== Coatomer subunit beta (betaCOP) in Drosophila melanogaster ==

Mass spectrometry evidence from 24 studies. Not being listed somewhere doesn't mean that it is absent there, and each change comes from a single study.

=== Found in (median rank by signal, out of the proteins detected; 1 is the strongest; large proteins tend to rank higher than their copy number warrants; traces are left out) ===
- S2R+ cells | no. 210 of 4200 (1 study)
- S2 cells | no. 210 of 1400 (1 study)
- S2 cells (Drosophila melanogaster with Cricket paralysis virus) | no. 210 of 1400 (1 study)
- midgut | no. 240 of 1400 (3 studies, 110 to 920)
- male accessory gland | no. 260 of 1500 (1 study)
- preblastoderm embryo extract | no. 410 of 2500 (1 study)
- testis | no. 810 of 5700 (1 study)
- head | no. 740 of 4600 (4 studies, 650 to 1100)
- prepupa | no. 1200 of 6900 (1 study)
- whole body | no. 840 of 3100 (3 studies, 390 to 1100)
- flight muscle | no. 830 of 2200 (1 study)
- embryo | no. 780 of 1600 (1 study)
- larva | no. 1400 of 5100 (2 studies, 1300 to 1500)
- female reproductive tract | no. 920 of 1700 (1 study)

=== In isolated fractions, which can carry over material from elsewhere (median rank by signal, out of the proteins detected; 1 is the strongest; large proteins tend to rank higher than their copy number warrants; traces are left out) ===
- S2 cells, lipid droplets | no. 150 of 4100 (1 study)
- ovarian somatic cells, chromatin | no. 170 of 690 (1 study)
- L2-4 cells, soluble nuclear extract | no. 400 of 3800 (1 study)
- L2-4 cells, cytoplasm | no. 480 of 3300 (1 study)
- L2-4 cells, membranes | no. 620 of 3900 (1 study)
- Kc167 cells, nucleus | no. 660 of 3600 (1 study)
- embryo, nucleus | no. 700 of 3600 (1 study)
- L2-4 cells, chromatin | no. 730 of 3400 (1 study)
- L2-4 cells, final pellet | no. 910 of 3300 (1 study)

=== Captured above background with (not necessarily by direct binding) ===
- co-immunoprecipitates from Drosophila melanogaster tissue | Sickie co-immunoprecipitation vs mCherry control | quantified only in Sickie pull-down (n=3)